Homo sapiens KPRP – Keratinocyte proline-rich protein

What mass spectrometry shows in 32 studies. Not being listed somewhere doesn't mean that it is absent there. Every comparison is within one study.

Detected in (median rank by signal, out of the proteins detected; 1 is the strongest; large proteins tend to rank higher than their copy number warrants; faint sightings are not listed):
- fingerprint skin — #16 of 57 (1 study)
- epidermis — #120 of 1000 (5 studies, 39 to 480)
- organotypic epidermis — #310 of 6700 (1 study)
- dental plaque (microbial community with Homo sapiens) — #330 of 2500 (1 study)
- municipal wastewater influent (microbial community with Homo sapiens) — #800 of 9000 (1 study)
- sweat — #310 of 920 (2 studies, 300 to 310)
- skin — #620 of 2900 (9 studies, middle half 340 to 1800)
- ocular surface — #500 of 1600 (1 study)
- saliva — #570 of 1200 (1 study)
- skin organoid epidermis — #1500 of 7100 (1 study)
- stratum corneum — #1200 of 3500 (1 study)
- melanoma — #1600 of 6100 (2 studies, 1000 to 2200)
- sputum — #930 of 1900 (2 studies, 850 to 1000)
- epidermis of skin equivalent — #1800 of 3700 (1 study)
- A431 cells — #2800 of 4400 (1 study)
- head and neck squamous cell carcinoma tumor — #5500 of 9200 (1 study)

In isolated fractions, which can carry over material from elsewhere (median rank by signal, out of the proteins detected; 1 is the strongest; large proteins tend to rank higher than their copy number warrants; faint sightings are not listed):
- skin, amyloid fibril extract — #12 of 1900 (1 study)
- salivary pellicle, 3-min pellicle — #88 of 350 (1 study)
- skin, soluble ECM extract — #130 of 700 (1 study)
- salivary pellicle, pellicle — #110 of 430 (1 study)
- keratinocytes, culture medium — #250 of 1200 (1 study)

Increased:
- abrocitinib 4 weeks vs before treatment, lesional skin [skin tape strips from adults with moderate-to-severe atopic dermatitis, abrocitinib arm]: 3.4x (n=11)